## OSGEP – tRNA N6-adenosine threonylcarbamoyltransferase, Bos taurus

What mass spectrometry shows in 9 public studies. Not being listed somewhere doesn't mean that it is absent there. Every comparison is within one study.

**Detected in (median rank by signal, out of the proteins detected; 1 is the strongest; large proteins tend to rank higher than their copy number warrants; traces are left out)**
• submandibular gland  rank 650 of 3100 (1 study)
• soft palate epithelial cells (Bos taurus with Foot-and-mouth disease virus)  rank 880 of 2400 (1 study)
• granulosa cells  rank 1200 of 4100 (1 study)
• kidney  rank 2000 of 5200 (1 study)
• peripheral blood lymphocytes  rank 1200 of 1900 (1 study)
• testis  rank 1900 of 4400 (1 study)
• blastocyst  rank 1400 of 2300 (1 study)
• anterior pituitary  rank 1900 of 3800 (1 study)
• rumen epithelium  rank 1900 of 3000 (1 study)